Canis lupus SRP72 Signal recognition particle subunit SRP72

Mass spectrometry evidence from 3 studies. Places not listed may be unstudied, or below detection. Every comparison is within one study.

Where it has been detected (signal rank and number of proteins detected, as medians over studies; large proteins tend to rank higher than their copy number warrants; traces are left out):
endothelial colony-forming cells; no. 1100 of 7200 (1 study)

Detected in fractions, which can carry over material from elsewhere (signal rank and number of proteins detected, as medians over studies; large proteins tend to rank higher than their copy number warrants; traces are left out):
dog uterine stromal cells, extracellular vesicles; no. 650 of 2200 (1 study)
jejunum, mucus; no. 990 of 3500 (1 study)